**TBL38, Protein trichome birefringence-like 38, Arabidopsis thaliana**

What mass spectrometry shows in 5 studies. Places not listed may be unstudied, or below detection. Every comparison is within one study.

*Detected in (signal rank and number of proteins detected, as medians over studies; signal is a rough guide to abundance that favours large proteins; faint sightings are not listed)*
- leaf trichomes; no. 240 of 940 (1 study)
- seed; no. 3200 of 7800 (1 study)
- root; no. 2800 of 4800 (1 study)
- whole plant; no. 6600 of 10000 (1 study)

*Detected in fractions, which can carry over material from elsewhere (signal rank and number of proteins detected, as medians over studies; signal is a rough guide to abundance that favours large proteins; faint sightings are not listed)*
- leaf apoplast, apoplastic fluid (Arabidopsis thaliana with Albugo laibachii); no. 170 of 2000 (1 study)
- leaf apoplast, apoplastic fluid; no. 280 of 1800 (1 study)
- leaf apoplast, apoplastic fluid (Arabidopsis thaliana with Albugo candida); no. 320 of 2000 (1 study)

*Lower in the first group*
- roots of 14-day-old Arabidopsis thaliana seedlings grown on MS Gelzan plates; proUBQ10::sfGFP-MfnG (OMY-producing) vs wild type: 2.4-fold (n=3)

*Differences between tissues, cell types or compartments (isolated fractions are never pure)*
- Arabidopsis thaliana; purified trichomes vs trichome-depleted leaf: quantified only in Purified trichomes (n=4)